== Arabidopsis thaliana Cyclin-dependent kinase A-1 (CDKA-1) [P24100] ==

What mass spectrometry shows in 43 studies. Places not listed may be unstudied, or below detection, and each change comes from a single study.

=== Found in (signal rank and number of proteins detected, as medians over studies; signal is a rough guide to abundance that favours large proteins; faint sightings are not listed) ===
- cell suspension culture  no. 610 of 4800 (1 study)
- cultured cells  no. 1100 of 3500 (3 studies, 780 to 2600)
- root  no. 1500 of 5700 (6 studies, 1500 to 3400)
- seedling  no. 1800 of 4700 (13 studies, middle half 1600 to 2600)
- whole plant  no. 1900 of 4600 (5 studies, 1500 to 2300)
- leaf epidermis (Arabidopsis thaliana with Fusarium graminearum)  no. 1800 of 3600 (1 study)
- rosette  no. 1900 of 3800 (3 studies, 1400 to 2500)
- leaf epidermis  no. 1900 of 3700 (1 study)
- shoot  no. 2100 of 4400 (5 studies, 1600 to 3900)
- leaf  no. 1700 of 3000 (3 studies, 1400 to 1900)
- mature pollen  no. 2000 of 3700 (1 study)
- seed  no. 3300 of 7800 (1 study)

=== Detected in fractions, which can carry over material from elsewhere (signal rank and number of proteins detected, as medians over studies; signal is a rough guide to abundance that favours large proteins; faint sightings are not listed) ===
- cell suspension culture, soluble fraction  no. 1100 of 6000 (1 study)

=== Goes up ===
- seeds of Arabidopsis thaliana accession Col-0 | imbibed (48 h) vs freshly harvested seeds, polysomal fraction | 2.8-fold (n=3)
- 6-day-old Arabidopsis thaliana Col-0 seedlings | lincomycin vs untreated, in Col-0 | 1.8-fold (n=3)

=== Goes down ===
- Arabidopsis thaliana Col-0 plants | carbon starvation vs control with carbon | 2.3-fold (n=4)

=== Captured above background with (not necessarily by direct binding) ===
- GFP-trap pull-downs from rosette leaves of Arabidopsis thaliana 6 h after Pf0-1 avrRps4 infiltration | YFP-PAD4 pull-down vs YFP alone | 6.3-fold (n=4)
- GFP-trap pull-downs from rosette leaves of Arabidopsis thaliana 6 h after Pf0-1 avrRps4 infiltration | SAG101-YFP pull-down vs YFP alone | 4.1-fold (n=4)
- anti-GFP pull-downs from Arabidopsis thaliana seedlings | GFP-FREE1 pull-down vs GFP alone | quantified only in GFP-FREE1 (n=3)
- anti-GFP pull-downs from three-week-old Arabidopsis thaliana plants | SWP73A-YFP pull-down vs YFP-only control | 2.6-fold (n=6)
- GFP-trap pull-downs from nuclei of Arabidopsis thaliana shoot tissue | AP1 pull-down vs YFP alone | 2.2-fold (n=3)